Title: TG 16:1_35:1

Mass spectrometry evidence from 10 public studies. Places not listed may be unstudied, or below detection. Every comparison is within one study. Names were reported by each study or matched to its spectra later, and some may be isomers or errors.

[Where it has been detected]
* blood plasma (Homo sapiens) | 3 studies
* blood serum (Homo sapiens) | 1 study
* adipose stem cells (Homo sapiens) | 1 study
* umbilical cord blood plasma (Homo sapiens) | 1 study
* MCF-7 cells (Homo sapiens) | 1 study
* T-47D cells (Homo sapiens) | 1 study
* A549 cells (Homo sapiens) | 1 study
* bone marrow-derived macrophages (Mus musculus) | 1 study
* liver (Mus musculus) | 1 study

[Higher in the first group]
* bone marrow-derived macrophages from male C57BL/6J mice | acetylated LDL preload vs untreated | 3× (n=4)
* bone marrow-derived macrophages from male C57BL/6J mice | TLR2 ligand (48 h) vs untreated | 2.8× (n=4)
* bone marrow-derived macrophages from male C57BL/6J mice | TLR3 ligand (48 h) vs untreated | 15× (n=4)
* bone marrow-derived macrophages from male C57BL/6J mice | TLR4 ligand (48 h) vs untreated | 36× (n=4); this study has 7 more such comparisons
* bone marrow-derived macrophages differentiated in culture from C57BL/6J mice | TLR2 ligand (48 h) vs untreated | 3.6× (n=4)
* bone marrow-derived macrophages differentiated in culture from C57BL/6J mice | TLR3 ligand (48 h) vs untreated | 6.6× (n=4)
* bone marrow-derived macrophages differentiated in culture from C57BL/6J mice | TLR4 ligand (48 h) vs untreated | 8× (n=4)
* bone marrow-derived macrophages differentiated in culture from C57BL/6J mice | TLR7 ligand (48 h) vs untreated | 7.3× (n=4)
* bone marrow-derived macrophages differentiated in culture from C57BL/6J mice | TLR9 ligand (48 h) vs untreated | 3.9× (n=4)
* bone marrow-derived macrophages from C57BL/6J mice | TLR2 ligand (48 h) vs untreated | 4.4× (n=4)
* bone marrow-derived macrophages from C57BL/6J mice | TLR3 ligand (48 h) vs untreated | 18× (n=4)
* bone marrow-derived macrophages from C57BL/6J mice | TLR4 ligand (48 h) vs untreated | 12× (n=4)
* bone marrow-derived macrophages from C57BL/6J mice | TLR7 ligand (48 h) vs untreated | 17× (n=4); this study has 2 more such comparisons
* bone marrow-derived macrophages from C57BL/6J mice, wild-type | interferon-gamma vs untreated | 2.8× (n=4)
* bone marrow-derived macrophages from C57BL/6J mice, wild-type | TLR3 ligand vs untreated | 5.7× (n=4)
* bone marrow-derived macrophages from C57BL/6J mice, wild-type | TLR4 ligand vs untreated | 5.3× (n=4)
* bone marrow-derived macrophages from C57BL/6J mice, wild-type | TLR4 ligand plus interferon-gamma vs untreated | 8.5× (n=4); this study has 3 more such comparisons
* liver of adult male mice | chronic 10% CCl4 vs olive oil control | 1.5× (n=6)
* human MCF-7 breast cancer cells | giredestrant plus palbociclib (7 days) vs DMSO | 2.2× (n=4)

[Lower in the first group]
* human T-47D breast cancer cells | giredestrant plus palbociclib (7 days) vs DMSO | 2.7× (n=4)